## Pclaf (PCNA-associated factor) in Rattus norvegicus

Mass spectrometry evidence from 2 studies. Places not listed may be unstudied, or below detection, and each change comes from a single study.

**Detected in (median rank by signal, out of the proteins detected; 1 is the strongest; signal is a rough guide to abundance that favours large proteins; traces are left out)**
PC12 cells  no. 1200 of 3900 (1 study)
heart primordium  no. 2100 of 7200 (1 study)
primitive heart tube  no. 3400 of 7100 (1 study)